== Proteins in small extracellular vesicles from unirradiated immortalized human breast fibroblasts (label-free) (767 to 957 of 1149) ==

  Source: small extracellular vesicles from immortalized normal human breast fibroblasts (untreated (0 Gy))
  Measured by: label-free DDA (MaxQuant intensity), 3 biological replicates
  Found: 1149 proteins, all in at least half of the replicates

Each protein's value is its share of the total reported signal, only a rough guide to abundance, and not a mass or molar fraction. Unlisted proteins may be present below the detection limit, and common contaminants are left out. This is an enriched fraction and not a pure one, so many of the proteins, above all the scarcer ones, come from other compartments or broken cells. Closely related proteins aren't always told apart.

rank,gene name,accession,name,share (ppm),seen in,usual location
767,ITGBL1,O95965,Integrin beta-like protein 1,20,3/3,secreted
768,SMARCC2/SMARCC1,Q8TAQ2,SWI/SNF complex subunit SMARCC2,20,3/3,nucleus
769,SLC39A14,Q15043,Metal cation symporter ZIP14,20,3/3,cell membrane and apical cell membrane
770,EIF2S1,P05198,Eukaryotic translation initiation factor 2 subunit 1,20,3/3,cytoplasm and stress granule
771,CCN3,P48745,CCN family member 3,20,3/3,secreted and cytoplasm
772,CD46,P15529,Membrane cofactor protein,19,3/3,cytoplasmic vesicle and secretory vesicle
773,CDK1,P06493,Cyclin-dependent kinase 1,19,3/3,nucleus and cytoplasm
774,SLC39A1,Q9NY26,Zinc transporter ZIP1,19,3/3,cell membrane and endoplasmic reticulum
775,SLC52A2/SLC52A1,Q9HAB3,"Solute carrier family 52, riboflavin transporter, member 2",19,3/3,cell membrane
776,BLMH,Q13867,Bleomycin hydrolase,19,3/3,cytoplasm and cytoplasmic granule
777,SEPTIN9,Q9UHD8,Septin-9,19,3/3,cytoplasm and cytoskeleton
778,EIF3G,O75821,Eukaryotic translation initiation factor 3 subunit G,19,3/3,cytoplasm and nucleus
779,H1-5,P16401,Histone H1.5,19,3/3,nucleus and chromosome
780,SLC16A1,P53985,Monocarboxylate transporter 1,19,3/3,cell membrane and basolateral cell membrane
781,HDAC2/HDAC1,Q92769,Histone deacetylase 2,19,3/3,nucleus and cytoplasm
782,CD276,Q5ZPR3,CD276 antigen,19,3/3,membrane
783,SEC13,P55735,Protein SEC13 homolog,18,3/3,cytoplasmic vesicle and copii-coated vesicle membrane
784,SSBP1,Q04837,"Single-stranded DNA-binding protein, mitochondrial",18,3/3,mitochondrion
785,SLC35F6,Q8N357,Solute carrier family 35 member F6,18,3/3,mitochondrion and lysosome
786,ANGPT1,Q15389,Angiopoietin-1,18,3/3,secreted
787,DDX39A/DDX39B,O00148,ATP-dependent RNA helicase DDX39A,18,3/3,nucleus and cytoplasm
788,CCAR2,Q8N163,Cell cycle and apoptosis regulator protein 2,18,3/3,nucleus and cytoplasm
789,TM9SF2,Q99805,Transmembrane 9 superfamily member 2,18,3/3,endosome membrane and Golgi
790,HELZ,P42694,Probable helicase with zinc finger domain,18,3/3,nucleus
791,UGGT1,Q9NYU2,UDP-glucose:glycoprotein glucosyltransferase 1,18,3/3,endoplasmic reticulum
792,ACP2,P11117,Lysosomal acid phosphatase,18,3/3,lysosome
793,HNRNPA2B1,P22626,Heterogeneous nuclear ribonucleoproteins A2/B1,17,3/3,nucleus and nucleoplasm
794,MRC2,Q9UBG0,C-type mannose receptor 2,17,3/3,membrane
795,POLR2B,P30876,DNA-directed RNA polymerase II subunit RPB2,17,3/3,nucleus
796,SRRM1,Q8IYB3,Serine/arginine repetitive matrix protein 1,17,3/3,nucleus
797,RANBP9,Q96S59,Ran-binding protein 9,17,3/3,cytoplasm and nucleus
798,GALNT5,Q7Z7M9,Polypeptide N-acetylgalactosaminyltransferase 5,17,3/3,Golgi
799,FRYL,O94915,Protein furry homolog-like,17,3/3,
800,TIMP1,P01033,Metalloproteinase inhibitor 1,17,3/3,secreted
801,TMED7,Q9Y3B3,Transmembrane emp24 domain-containing protein 7,17,3/3,endoplasmic reticulum and Golgi
802,VAMP7,P51809,Vesicle-associated membrane protein 7,17,3/3,cytoplasmic vesicle and secretory vesicle membrane
803,VPS29,Q9UBQ0,Vacuolar protein sorting-associated protein 29,17,3/3,cytoplasm and membrane
804,WDFY1,Q8IWB7,WD repeat and FYVE domain-containing protein 1,17,3/3,early endosome
805,CD99,P14209,CD99 antigen,17,3/3,membrane
806,ITM2B,Q9Y287,Integral membrane protein 2B,16,3/3,Golgi and cell membrane
807,NPC1,O15118,NPC intracellular cholesterol transporter 1,16,3/3,late endosome membrane and lysosome
808,SPOCK1,Q08629,Testican-1,16,3/3,secreted and extracellular space
809,PRELP,P51888,Prolargin,16,3/3,secreted and extracellular space
810,COPS3,Q9UNS2,COP9 signalosome complex subunit 3,16,3/3,cytoplasm and nucleus
811,EMP3,P54852,Epithelial membrane protein 3,16,3/3,membrane
812,RHEB,Q15382,GTP-binding protein Rheb,16,3/3,endomembrane system and lysosome
813,CAVIN3,Q969G5,Caveolae-associated protein 3,16,3/3,cytoplasm and membrane
814,SKIC8,Q9GZS3,Superkiller complex protein 8,16,3/3,nucleus and cytoplasm
815,NCSTN,Q92542,Nicastrin,16,3/3,membrane and cytoplasmic vesicle membrane
816,PPP2R2A/PPP2R2B,P63151,Serine/threonine-protein phosphatase 2A 55 kDa regulatory subunit B alpha isoform,16,3/3,
817,ADGRE5,P48960,Adhesion G protein-coupled receptor E5,16,3/3,cell membrane and secreted
818,FLOT2,Q14254,Flotillin-2,16,3/3,cell membrane and membrane
819,ACP5,P13686,Tartrate-resistant acid phosphatase type 5,16,2/3,lysosome
820,COPS7A,Q9UBW8,COP9 signalosome complex subunit 7a,16,3/3,cytoplasm and nucleus
821,LDLR,P01130,Low-density lipoprotein receptor,16,3/3,cell membrane and membrane
822,CXCL12,P48061,Stromal cell-derived factor 1,16,3/3,secreted
823,CPXM2,Q8N436,Inactive carboxypeptidase-like protein X2,16,3/3,secreted
824,SELENOP,P49908,Selenoprotein P,16,3/3,secreted
825,CYB5R3,P00387,NADH-cytochrome b5 reductase 3,16,3/3,endoplasmic reticulum and mitochondrion
826,PIP4P2,Q8N4L2,"Type 2 phosphatidylinositol 4,5-bisphosphate 4-phosphatase",15,3/3,late endosome membrane and lysosome
827,DDX3X/DDX3Y,O00571,ATP-dependent RNA helicase DDX3X,15,3/3,cell membrane and nucleus
828,VAC14,Q08AM6,Protein VAC14 homolog,15,3/3,endosome membrane and microsome membrane
829,ESD,P10768,S-formylglutathione hydrolase,15,3/3,cytoplasm and cytoplasmic vesicle
830,CNP,P09543,"2',3'-cyclic-nucleotide 3'-phosphodiesterase",15,3/3,membrane and melanosome
831,MBTPS1,Q14703,Membrane-bound transcription factor site-1 protease,15,3/3,endoplasmic reticulum and Golgi
832,ARPC5L,Q9BPX5,Actin-related protein 2/3 complex subunit 5-like protein,15,3/3,cytoplasm and cytoskeleton
833,XPOT,O43592,Exportin-T,15,3/3,nucleus and cytoplasm
834,MRGPRF,Q96AM1,Mas-related G-protein coupled receptor member F,15,3/3,cell membrane
835,NCAPH,Q15003,Condensin complex subunit 2,15,3/3,nucleus and cytoplasm
836,RAB10,P61026,Ras-related protein Rab-10,15,3/3,cytoplasmic vesicle membrane and Golgi
837,NCAPG,Q9BPX3,Condensin complex subunit 3,15,3/3,nucleus and cytoplasm
838,SKIC3,Q6PGP7,Superkiller complex protein 3,15,3/3,cytoplasm and nucleus
839,EIF4A3,P38919,Eukaryotic initiation factor 4A-III,15,3/3,nucleus and cytoplasm
840,EFEMP1,Q12805,EGF-containing fibulin-like extracellular matrix protein 1,14,3/3,secreted and extracellular space
841,MAP1LC3B2/MAP1LC3B/MAP1LC3A,A6NCE7,Microtubule-associated protein 1 light chain 3 beta 2,14,3/3,cytoplasmic vesicle and autophagosome membrane
842,SLC25A6/SLC25A5/SLC25A4,P12236,ADP/ATP translocase 3,14,3/3,mitochondrion and membrane
843,H1-4/H1-3,P10412,Histone H1.4,14,3/3,nucleus and chromosome
844,PGD,P52209,"6-phosphogluconate dehydrogenase, decarboxylating",14,3/3,cytoplasm
845,ABCF1,Q8NE71,ATP-binding cassette sub-family F member 1,14,3/3,cytoplasm and nucleus
846,PPT1,P50897,Palmitoyl-protein thioesterase 1,14,3/3,lysosome and secreted
847,LARS1,Q9P2J5,"Leucine--tRNA ligase, cytoplasmic",14,3/3,cytoplasm
848,DYNLT3,P51808,Dynein light chain Tctex-type 3,14,3/3,nucleus and cytoplasm
849,ANKFY1,Q9P2R3,Rabankyrin-5,14,3/3,cytoplasm and endosome membrane
850,GLG1,Q92896,Golgi apparatus protein 1,14,3/3,Golgi and cytoplasm
851,DDX17,Q92841,Probable ATP-dependent RNA helicase DDX17,14,3/3,nucleus and nucleolus
852,KCMF1,Q9P0J7,E3 ubiquitin-protein ligase KCMF1,14,3/3,cytoplasm and late endosome
853,SRSF3,P84103,Serine/arginine-rich splicing factor 3,14,3/3,nucleus and cytoplasm
854,AIMP1,Q12904,Aminoacyl tRNA synthase complex-interacting multifunctional protein 1,14,3/3,nucleus and cytoplasm
855,HNRNPF,P52597,Heterogeneous nuclear ribonucleoprotein F,14,3/3,nucleus and nucleoplasm
856,EFTUD2,Q15029,116 kDa U5 small nuclear ribonucleoprotein component,14,3/3,nucleus
857,ZZEF1,O43149,Zinc finger ZZ-type and EF-hand domain-containing protein 1,13,3/3,
858,BCAT1,P54687,"Branched-chain-amino-acid aminotransferase, cytosolic",13,3/3,cytoplasm
859,NAGLU,P54802,Alpha-N-acetylglucosaminidase,13,3/3,lysosome
860,SEC24C,P53992,Protein transport protein Sec24C,13,3/3,cytoplasmic vesicle and copii-coated vesicle membrane
861,H2AZ2/H2AZ1,Q71UI9,Histone H2A.V,13,3/3,nucleus and chromosome
862,GCN1,Q92616,Stalled ribosome sensor GCN1,13,3/3,cytoplasm
863,PA2G4,Q9UQ80,Proliferation-associated protein 2G4,13,3/3,cytoplasm and nucleus
864,TSN,Q15631,Translin,13,3/3,cytoplasm and nucleus
865,GLMP,Q8WWB7,Glycosylated lysosomal membrane protein,13,3/3,lysosome
866,PSME3,P61289,Proteasome activator complex subunit 3,13,3/3,nucleus and cytoplasm
867,SNX6,Q9UNH7,Sorting nexin-6,13,3/3,early endosome and early endosome membrane
868,BCAP31,P51572,B-cell receptor-associated protein 31,13,3/3,endoplasmic reticulum
869,DCTN4,Q9UJW0,Dynactin subunit 4,13,3/3,cytoplasm and cytoskeleton
870,U2AF1/U2AF1L4,Q01081,Splicing factor U2AF 35 kDa subunit,13,3/3,nucleus
871,DCK,P27707,Deoxycytidine kinase,12,3/3,nucleus
872,AIMP2,Q13155,Aminoacyl tRNA synthase complex-interacting multifunctional protein 2,12,3/3,cytoplasm and cytosol
873,PHGDH,O43175,D-3-phosphoglycerate dehydrogenase,12,3/3,
874,CTNND1,O60716,Catenin delta-1,12,3/3,cell junction and adherens junction
875,CTNNA1,P35221,Catenin alpha-1,12,3/3,cytoplasm and cytoskeleton
876,LMAN1,P49257,Protein ERGIC-53,12,3/3,endoplasmic reticulum and Golgi
877,MAN2B1,O00754,Lysosomal alpha-mannosidase,12,3/3,lysosome
878,NNMT,P40261,Nicotinamide N-methyltransferase,12,3/3,cytoplasm
879,ATP6V0D1,P61421,V-type proton ATPase subunit d 1,12,3/3,membrane and lysosome
880,HAS2,Q92819,Hyaluronan synthase 2,12,3/3,cell membrane and endoplasmic reticulum
881,SLC7A1,P30825,High affinity cationic amino acid transporter 1,12,3/3,cell membrane
882,ACTL6A,O96019,Actin-like protein 6A,12,3/3,nucleus
883,LRPAP1,P30533,Alpha-2-macroglobulin receptor-associated protein,12,3/3,rough endoplasmic reticulum lumen and endoplasmic reticulum
884,TXNDC5,Q8NBS9,Thioredoxin domain-containing protein 5,12,3/3,endoplasmic reticulum
885,NRAS/HRAS/KRAS,P01111,GTPase NRas,12,3/3,cell membrane and Golgi
886,SEPTIN11,Q9NVA2,Septin-11,12,3/3,cytoplasm and cytoskeleton
887,SNX17,Q15036,Sorting nexin-17,12,3/3,cytoplasm and early endosome
888,PCBP1,Q15365,Poly(rC)-binding protein 1,11,3/3,nucleus and cytoplasm
889,GAA,P10253,Lysosomal alpha-glucosidase,11,3/3,lysosome
890,S100A11,P31949,Protein S100-A11,11,3/3,cytoplasm and nucleus
891,SF3A2,Q15428,Splicing factor 3A subunit 2,11,3/3,nucleus
892,VASP,P50552,Vasodilator-stimulated phosphoprotein,11,3/3,cytoplasm and cytoskeleton
893,ATP6V1E1/ATP6V1E2,P36543,V-type proton ATPase subunit E 1,11,3/3,apical cell membrane and cytoplasmic vesicle
894,TOR4A,Q9NXH8,Torsin-4A,11,3/3,membrane
895,G3BP1,Q13283,Ras GTPase-activating protein-binding protein 1,11,3/3,cytoplasm and cytosol
896,TNXB,P22105,Tenascin-X,11,3/3,secreted and extracellular space
897,SLC16A3,O15427,Monocarboxylate transporter 4,11,3/3,cell membrane and basolateral cell membrane
898,LAPTM4A,Q15012,Lysosomal-associated transmembrane protein 4A,11,3/3,endomembrane system
899,ARPC1A,Q92747,Actin-related protein 2/3 complex subunit 1A,11,3/3,cytoplasm and cytoskeleton
900,GALC,P54803,Galactocerebrosidase,11,3/3,lysosome
901,MAN2A1,Q16706,Alpha-mannosidase 2,11,3/3,Golgi
902,STAM,Q92783,Signal transducing adapter molecule 1,11,3/3,cytoplasm and early endosome membrane
903,PDIA4,P13667,Protein disulfide-isomerase A4,11,3/3,endoplasmic reticulum and melanosome
904,GNAS,P63092,Guanine nucleotide-binding protein G(s) subunit alpha isoforms short,11,3/3,cell membrane
905,TUBB4A,P04350,Tubulin beta-4A chain,11,3/3,cytoplasm and cytoskeleton
906,VAMP5,O95183,Vesicle-associated membrane protein 5,11,3/3,cell membrane and endomembrane system
907,PITRM1,Q5JRX3,"Presequence protease, mitochondrial",10,3/3,mitochondrion
908,DPYSL3,Q14195,Dihydropyrimidinase-related protein 3,10,2/3,cytoplasm and cell projection
909,TGOLN2,O43493,Trans-Golgi network integral membrane protein 2,10,3/3,cell membrane and Golgi
910,TCIRG1,Q13488,V-type proton ATPase 116 kDa subunit a 3,10,3/3,membrane
911,C1QTNF3,Q9BXJ4,Complement C1q tumor necrosis factor-related protein 3,10,3/3,secreted
912,GALNT2,Q10471,Polypeptide N-acetylgalactosaminyltransferase 2,10,3/3,Golgi and secreted
913,ITGA6,P23229,Integrin alpha-6,10,3/3,cell membrane
914,TUBB8,Q3ZCM7,Tubulin beta-8 chain,10,3/3,cytoplasm and cytoskeleton
915,EIF4E,P06730,Eukaryotic translation initiation factor 4E,10,3/3,cytoplasm and p-body
916,ARFGEF2/ARFGEF1,Q9Y6D5,Brefeldin A-inhibited guanine nucleotide-exchange protein 2,9.9,3/3,cytoplasm and membrane
917,AP2A2,O94973,AP-2 complex subunit alpha-2,9.9,3/3,cell membrane and membrane
918,BLVRA,P53004,Biliverdin reductase A,9.9,3/3,cytoplasm and cytosol
919,VDAC1,P21796,Non-selective voltage-gated ion channel VDAC1,9.9,3/3,mitochondrion and cell membrane
920,PPP6C,O00743,Serine/threonine-protein phosphatase 6 catalytic subunit,9.8,3/3,mitochondrion and cytoplasm
921,LAMA3,Q16787,Laminin subunit alpha-3,9.8,3/3,secreted and extracellular space
922,COG7,P83436,Conserved oligomeric Golgi complex subunit 7,9.8,3/3,Golgi
923,P0DOX7,P0DOX7,Immunoglobulin kappa light chain,9.5,3/3,secreted and cell membrane
924,EVA1B,Q9NVM1,Protein eva-1 homolog B,9.5,3/3,membrane
925,HNRNPD/HNRNPDL,Q14103,Heterogeneous nuclear ribonucleoprotein D0,9.5,3/3,nucleus and cytoplasm
926,CUL4B,Q13620,Cullin-4B,9.4,3/3,cytoplasm and nucleus
927,GBF1,Q92538,Golgi-specific brefeldin A-resistance guanine nucleotide exchange factor 1,9.4,3/3,Golgi and endoplasmic reticulum
928,SEC23B,Q15437,Protein transport protein Sec23B,9.4,3/3,cytoplasmic vesicle and copii-coated vesicle membrane
929,SLC30A1,Q9Y6M5,Proton-coupled zinc antiporter SLC30A1,9.4,3/3,cell membrane and basolateral cell membrane
930,LOXL4,Q96JB6,Lysyl oxidase homolog 4,9.3,3/3,secreted and extracellular space
931,MON2,Q7Z3U7,Protein MON2 homolog,9.2,3/3,early endosome membrane
932,PFAS,O15067,Phosphoribosylformylglycinamidine synthase,9.2,3/3,cytoplasm
933,MYH10,P35580,Myosin-10,9.2,3/3,cell projection and lamellipodium
934,CAPN1,P07384,Calpain-1 catalytic subunit,9.1,3/3,cytoplasm and cell membrane
935,DDX6,P26196,Probable ATP-dependent RNA helicase DDX6,9.1,3/3,cytoplasm and p-body
936,NSF,P46459,Vesicle-fusing ATPase,9,3/3,cytoplasm
937,TPM4/TPM3/TPM1/…,P67936,Tropomyosin alpha-4 chain,9,3/3,cytoplasm and cytoskeleton
938,UCHL1,P09936,Ubiquitin carboxyl-terminal hydrolase isozyme L1,9,3/3,cytoplasm and endoplasmic reticulum
939,TMEM167A,Q8TBQ9,Protein kish-A,9,3/3,Golgi
940,HNRNPA3,P51991,Heterogeneous nuclear ribonucleoprotein A3,9,3/3,nucleus
941,DOCK7,Q96N67,Dedicator of cytokinesis protein 7,9,3/3,cell projection and axon
942,ZW10,O43264,Centromere/kinetochore protein zw10 homolog,8.9,3/3,cytoplasm and endoplasmic reticulum
943,SEMA5A,Q13591,Semaphorin-5A,8.9,3/3,membrane
944,MCM4,P33991,DNA replication licensing factor MCM4,8.8,3/3,nucleus and chromosome
945,PLXNB2,O15031,Plexin-B2,8.7,3/3,cell membrane
946,IGFBP6,P24592,Insulin-like growth factor-binding protein 6,8.6,2/3,secreted
947,EHD4,Q9H223,EH domain-containing protein 4,8.5,3/3,early endosome membrane and recycling endosome membrane
948,PPP1R7,Q15435,Protein phosphatase 1 regulatory subunit 7,8.5,3/3,nucleus
949,GLA,P06280,Alpha-galactosidase A,8.4,3/3,lysosome
950,SRSF4/SRSF6,Q08170,Serine/arginine-rich splicing factor 4,8.3,3/3,nucleus
951,GPC6,Q9Y625,Glypican-6,8.3,3/3,cell membrane and secreted
952,MEMO1,Q9Y316,Protein MEMO1,8.3,3/3,
953,FJX1,Q86VR8,Four-jointed box protein 1,8.2,3/3,secreted
954,EZR,P15311,Ezrin,8.2,3/3,apical cell membrane and cell projection
955,YBX1,P67809,Y-box-binding protein 1,8.2,3/3,cytoplasm and nucleus
956,TUBG2/TUBG1,Q9NRH3,Tubulin gamma-2 chain,8.2,3/3,cytoplasm and cytoskeleton
957,SLC29A1,Q99808,Equilibrative nucleoside transporter 1,8.2,3/3,basolateral cell membrane and apical cell membrane